MAL7P1.13, Uncharacterized protein, Plasmodium falciparum

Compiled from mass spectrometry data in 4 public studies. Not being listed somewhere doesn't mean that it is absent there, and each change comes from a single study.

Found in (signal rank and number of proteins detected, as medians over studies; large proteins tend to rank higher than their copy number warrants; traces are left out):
gametocytes: rank 1200 of 4300 (1 study)
ookinetes: rank 880 of 1400 (1 study)
cultured cells: rank 2100 of 3900 (2 studies, 2100 to 2200)
asexual blood stage (Plasmodium falciparum with Homo sapiens): rank 2800 of 5900 (1 study)

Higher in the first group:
GID1 knockout vs wild type [Plasmodium falciparum parasites in cultured human red blood cells, whole cell lysate]: 1.6× (n=5)
GID2 knockout vs wild type [Plasmodium falciparum parasites in cultured human red blood cells, whole cell lysate]: 1.7× (n=5)